## Gsdme, Gasdermin-E in Mus musculus

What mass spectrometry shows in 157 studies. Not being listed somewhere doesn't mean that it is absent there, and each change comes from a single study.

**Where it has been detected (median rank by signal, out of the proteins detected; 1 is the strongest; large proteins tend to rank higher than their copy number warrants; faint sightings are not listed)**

- lung neutrophils: #550 of 4000 (2 studies, 400 to 690)
- ileum: #810 of 6100 (1 study)
- stomach: #910 of 7100 (1 study)
- bone marrow neutrophils: #960 of 4000 (3 studies, 600 to 1700)
- subcutaneous white adipose tissue: #1300 of 6100 (1 study)
- muscle stem cells: #1400 of 6900 (1 study)
- midbrain: #1300 of 5100 (1 study)
- gonadal adipose tissue: #1500 of 6400 (1 study)
- B16-F10 cells: #1700 of 7400 (1 study)
- large intestine: #1700 of 7300 (1 study)
- proximal colon: #1600 of 5900 (1 study)
- synovial fluid cells: #1200 of 3100 (1 study)
- visceral adipose tissue: #2200 of 8700 (1 study)
- jejunum: #1900 of 6700 (2 studies, 1200 to 2700)
- lung adenocarcinoma cells: #1800 of 5500 (1 study)
- C2C12 cells: #2200 of 7200 (1 study)
- small intestine: #2100 of 6000 (2 studies, 1700 to 2500)
- Hoxb8-derived neutrophils: #1700 of 3900 (1 study)
- nucleus accumbens: #2000 of 5400 (1 study)
- subcutaneous adipose tissue: #2700 of 8700 (1 study)
- blood myeloid cells: #2400 of 6000 (1 study)
- cortex: #2500 of 6700 (1 study)
- intestinal epithelial cells: #2600 of 7300 (1 study)
- lens fiber cells: #1500 of 2400 (1 study)
- forearm bone: #2500 of 6400 (1 study)
- thalamus: #3100 of 8800 (1 study)
- embryo head: #2900 of 7400 (1 study)
- spinal cord: #2500 of 5400 (2 studies, 2300 to 2700)
- bone marrow: #3000 of 7600 (2 studies, 2200 to 3700)
- femur: #2700 of 6200 (1 study)
- tenocytes: #2700 of 6200 (1 study)
- pelvis: #2700 of 6100 (1 study)
- prefrontal cortex: #2700 of 6200 (3 studies, 2600 to 4000)
- distal colon: #2700 of 6000 (1 study)
- primary neurons: #3500 of 9200 (1 study)
- cortical neurons (Mus musculus with West Nile virus): #2600 of 4800 (1 study)
- striatum: #3000 of 6100 (6 studies, 1200 to 4200)
- calvaria: #2600 of 4600 (1 study)
- immortalized bone marrow-derived macrophages: #2800 of 4900 (1 study)
- cecum: #2600 of 4200 (1 study)
- hypothalamus: #3100 of 6000 (5 studies, 2000 to 3400)
- cancer-associated fibroblasts: #3000 of 5500 (1 study)
- cerebellum: #3400 of 6700 (4 studies, 2800 to 3900)
- B16 cells: #3100 of 5600 (1 study)
- NIH-3T3 cells: #3400 of 6800 (3 studies, 2700 to 4800)
- brain: #3300 of 6000 (27 studies, middle half 2600 to 3500)
- cerebral cortex: #3500 of 6700 (8 studies, middle half 2400 to 4000)
- bone marrow-derived macrophages: #3400 of 6300 (4 studies, 2200 to 4000)
- hippocampus: #3300 of 6000 (17 studies, middle half 3000 to 3800)
- epididymal white adipose tissue: #3500 of 6700 (2 studies, 2000 to 5100)
- mast cells: #3500 of 6600 (1 study)
- lineage-negative bone marrow cells: #2700 of 4000 (1 study)
- primary myoblasts: #3400 of 6000 (1 study)
- embryonic fibroblasts: #3700 of 6700 (8 studies, middle half 2800 to 4100)
- retina: #3700 of 6700 (2 studies, 3400 to 4000)
- CD8+ T cells: #4000 of 7700 (1 study)
- cortical neurons: #3600 of 6200 (4 studies, 2500 to 3900)
- intestine: #4100 of 7800 (2 studies, 3300 to 4900)
- kidney: #4100 of 7700 (6 studies, 2200 to 5700)
- LLC cells: #3500 of 5500 (1 study)
- AML cells: #3500 of 5600 (1 study)
- colon epithelial cells: #4100 of 7300 (2 studies, 3700 to 4600)
- hippocampal neurons: #4200 of 7300 (2 studies, 3300 to 5100)
- sciatic nerve: #4100 of 6800 (2 studies, 3200 to 5100)
- Hepa 1-6 cells: #4400 of 7800 (1 study)
- liver: #3800 of 5600 (8 studies, middle half 3600 to 4500)
- lung fibroblasts: #4200 of 7100 (1 study)
- fibroblasts: #4500 of 7900 (1 study)
- gonadal white adipocytes: #4400 of 7600 (1 study)
- MIN6 cells: #4700 of 8300 (1 study)
- podocytes: #4500 of 7400 (1 study)
- somites: #4700 of 7500 (1 study)
- posterior presomitic mesoderm: #5000 of 7400 (1 study)
- anterior presomitic mesoderm: #5200 of 7500 (1 study)
- blood progenitor cells: #5500 of 8300 (1 study)
- brown adipose tissue: #5400 of 7900 (1 study)

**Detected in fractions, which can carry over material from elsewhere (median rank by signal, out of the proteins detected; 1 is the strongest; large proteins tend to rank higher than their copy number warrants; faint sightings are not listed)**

- bone marrow neutrophils, neutrophil extracellular traps: #1100 of 4600 (1 study)
- cerebral cortex, synaptoneurosomes: #2400 of 8600 (1 study)

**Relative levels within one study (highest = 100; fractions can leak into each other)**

- brain 100, kidney 53, liver 28
- stomach 100, subcutaneous white adipose tissue 63, gonadal adipose tissue 52, lung 46, down to spleen 14
- sciatic nerve 100, dorsal spinal cord 87, dorsal root ganglion 30
- tectum 100, cerebellum 92, striatum 84, septum 62, down to hippocampus 35

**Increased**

- neutrophils differentiated from mouse Hoxb8 cells for 4 days vs mouse Hoxb8 cell-derived progenitors, before differentiation | day 4 neutrophils vs day 0 progenitors, control cells | 28× (n=3)
- liver of mice | CDAHFD vs regular chow | 2.1× (n=6)
- liver of male C57BL/6 mice | CCl4 vs olive oil control | 2× (n=3)
- livers of adult female mice after 24 h fasting | hepatocyte Tsc1 knockout vs wild type | 1.3× (n=4)
- liver of mice | liver-specific Lonp1 knockout vs wild type | 2.3× (n=3)
- cytoplasmic fraction of livers from 3-month-old C57BL/6 mice | hepatocyte-specific Atg7 knockout vs control | 4.5×
- liver of mice | high-fat diet vs normal chow diet | 2.5× (n=8)
- purified monocytic myeloid-derived suppressor cells differentiated ex vivo from bone marrow of C57BL/6 mice vs ex vivo differentiated bone marrow-derived myeloid cells of C57BL/6 mice cultured in B16F0-MCSF conditioned medium | monocytic MDSC vs TAM | 9× (n=3)
- NIH3T3 mouse fibroblast stable clones expressing human Erk1 | Erk1 R84S vs wild-type Erk1, day 3 | 2.5× (n=3)
- NIH3T3 mouse fibroblast stable clones expressing human Erk1 | Erk1 R84H vs wild-type Erk1, day 3 | 2.2× (n=3)
- back skin of adult mice | imiquimod with vehicle gel vs vehicle gel only | 1.8× (n=6)
- subcutaneous white adipose tissue of male C57BL/6J mice | cold (5 °C) vs thermoneutral (30 °C), 3 weeks | 2× (n=5)
- murine T cells | hypoxia vs normoxia, wild type | 2× (n=4)
- visceral white adipose tissue of adult male C57BL/6 mice | high-fat diet vs control diet | 2× (n=6)

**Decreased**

- EpCAM+ colonic epithelial cells sorted from distal colon of C57BL/6 mice | wild-type C. rodentium-attached cells (6 dpi) vs uninfected | 3.1× (n=3)
- EpCAM+ colonic epithelial cells sorted from distal colon of C57BL/6 mice | CRM12 C. rodentium-attached cells (6 dpi) vs uninfected | 2.9× (n=3)
- EpCAM+ colonic epithelial cells sorted from distal colon of C57BL/6 mice | C. rodentium-attached vs non-attached cells, wild-type infection at 6 dpi | 1.5× (n=3)
- EpCAM+ colonic epithelial cells sorted from distal colon of C57BL/6 mice | C. rodentium-attached vs non-attached cells, CRM12 infection at 6 dpi | 1.6× (n=3)
- distal colon of mice | treated vs untreated | 1.8× (n=8)
- medium conditioned for 24 h by gonadal white adipose tissue adipocytes from high-fat-diet-fed mice | medium from Atg7 knockout adipocytes vs medium from wild type adipocytes, both on high-fat diet | 2× (n=4)
- mouse Hepa1-6 hepatoma cells | 6-AN/Cys@ZIF-8 (24 h) vs untreated | 3× (n=4)
- proximal colon of mice | treated vs untreated | 1.7× (n=8)
- back skin of adult mice | zileuton vs vehicle gel, both with imiquimod | 1.9× (n=6)
- back skin of adult mice | cligosiban vs vehicle gel, both with imiquimod | 1.7× (n=6)
- back skin of adult mice | anti-IL-17RA antibody vs vehicle gel, both with imiquimod | 2.1× (n=6)

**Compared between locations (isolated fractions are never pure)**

- Mus musculus | cerebellum vs frontal cortex | 1.5× higher (n=8)
- Mus musculus | distal vs proximal colon epithelium | quantified only in proximal colon (n=4)
- Mus musculus | dorsal spinal cord vs dorsal root ganglia | 3× higher (n=6)
- Mus musculus | villi vs crypts, both pair-fed | 2.5× higher (n=7)
- Mus musculus | kidney vs brain | 1.9× lower (n=2)
- Mus musculus | liver vs brain | 3.6× lower (n=2)

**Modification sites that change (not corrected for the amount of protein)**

- Y254 phosphotyrosine (Q9Z2D3): mouse NMuMG mammary epithelial cells stably expressing the indicated construct | Fgfr2 lacking exon 18 vs full-length Fgfr2 | 1.7× higher (n=3)